Title: F-box only protein 7 (Fbxo7) in Rattus norvegicus

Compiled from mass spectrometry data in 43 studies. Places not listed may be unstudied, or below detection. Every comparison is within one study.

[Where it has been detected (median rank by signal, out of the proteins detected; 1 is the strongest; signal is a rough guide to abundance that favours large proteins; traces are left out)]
  INS-1E cells | no. 2300 of 10000 (1 study)
  spleen | no. 1300 of 2600 (1 study)
  liver | no. 1600 of 3700 (6 studies, 710 to 4500)
  trigeminal ganglion | no. 1900 of 4800 (1 study)
  spermatocytes | no. 1800 of 4300 (1 study)
  lateral septum | no. 1700 of 3800 (1 study)
  cerebellar white matter | no. 2100 of 4900 (1 study)
  testis | no. 1700 of 3000 (4 studies, 1300 to 2400)
  PC12 cells | no. 1800 of 3600 (3 studies, 960 to 1900)
  RCS cells | no. 1800 of 3400 (1 study)
  medial prefrontal cortex | no. 2200 of 4500 (1 study)
  hippocampus | no. 2600 of 6400 (4 studies, 2100 to 2800)
  spermatids | no. 2200 of 4200 (1 study)
  brain | no. 2000 of 3300 (5 studies, 1600 to 2500)
  INS-1 832/13 cells | no. 2000 of 3200 (1 study)
  spinal cord | no. 2500 of 4900 (3 studies, 1500 to 3200)
  NR8383 cells | no. 2800 of 6000 (1 study)
  cerebellum molecular layer | no. 2600 of 5100 (1 study)
  cultured neuronal cells | no. 2900 of 6300 (1 study)
  heart | no. 2600 of 4600 (3 studies, 1200 to 4000)
  submandibular gland | no. 2600 of 4700 (1 study)
  Sertoli cells | no. 2600 of 4400 (1 study)
  cortical neurons | no. 2700 of 4700 (1 study)
  frontal cortex | no. 3100 of 5800 (2 studies, 2200 to 4100)
  neurointermediate lobe of pituitary | no. 3800 of 7400 (2 studies, 3100 to 4400)
  medial amygdala | no. 3000 of 4500 (1 study)
  INS-1 cells | no. 3100 of 4600 (1 study)
  lung | no. 3200 of 5100 (3 studies, 1700 to 5700)
  kidney | no. 4100 of 7300 (3 studies, 1900 to 4300)
  left atrium | no. 3900 of 5600 (1 study)

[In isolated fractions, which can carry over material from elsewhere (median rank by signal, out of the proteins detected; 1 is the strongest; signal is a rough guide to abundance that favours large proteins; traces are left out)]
  INS-1E cells, cytoplasm | no. 1400 of 6800 (1 study)

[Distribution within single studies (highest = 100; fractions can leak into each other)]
  testis 100, lung 55, kidney 44, skeletal muscle 36
  fractions of INS-1E cells: cytoplasm 100, whole 53, membranes 8, nucleus 4

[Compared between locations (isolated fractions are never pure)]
  Rattus norvegicus INS-1E cells | membrane fraction vs total lysate | 8-fold lower (n=3)
  Rattus norvegicus INS-1E cells | nucleus vs total lysate | 10-fold lower (n=3)
  Rattus norvegicus | testis vs liver, both fresh frozen | 2-fold higher (n=4)
  Rattus norvegicus | testis vs kidney | 2.3-fold higher (n=4)